## Cer 18:2;O2/22:1

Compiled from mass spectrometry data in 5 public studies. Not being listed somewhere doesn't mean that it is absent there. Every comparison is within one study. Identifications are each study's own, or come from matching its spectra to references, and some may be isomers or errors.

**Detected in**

liver (Mus musculus) — 2 studies
bone (Homo sapiens) — 1 study
adrenal gland (Mus musculus) — 1 study
liver tumor (Mus musculus) — 1 study

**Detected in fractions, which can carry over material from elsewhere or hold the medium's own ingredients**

corpus luteum, lipid droplets (Bos taurus) — 1 study

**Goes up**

maternal LPS (12 h) vs vehicle, in liver of female fetuses of C57BL/6JRj mice at gestation day 17: 1.5x (n=8)